**hisI (Phosphoribosyl-AMP cyclohydrolase) in Akkermansia muciniphila**

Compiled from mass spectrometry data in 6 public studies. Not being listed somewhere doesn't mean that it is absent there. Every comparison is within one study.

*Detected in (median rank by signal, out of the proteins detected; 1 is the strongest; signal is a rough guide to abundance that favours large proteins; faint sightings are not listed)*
  cultured cells; rank 440 of 1400 (4 studies, 160 to 680)
  feces (Mus musculus with Bacteroides caecimuris with Akkermansia muciniphila); rank 2200 of 3900 (1 study)

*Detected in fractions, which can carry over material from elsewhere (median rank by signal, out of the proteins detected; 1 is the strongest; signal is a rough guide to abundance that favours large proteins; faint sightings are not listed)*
  cultured cells, EV-free supernatant; rank 270 of 1000 (1 study)

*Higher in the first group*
  feces of gnotobiotic mice colonized with Bacteroides caecimuris; added Akkermansia muciniphila vs Bacteroides caecimuris alone, in control mice: quantified only in wild type, +Akkermansia (n=6)
  feces of gnotobiotic mice colonized with Bacteroides caecimuris; added Akkermansia muciniphila vs Bacteroides caecimuris alone, in Hsp60-deleted mice: quantified only in Hsp60 deletion, +Akkermansia (n=6)

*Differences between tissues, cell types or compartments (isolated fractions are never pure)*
  secreted fractions of Akkermansia muciniphila culture medium; extracellular vesicles vs EV-free supernatant: 25x lower (n=3)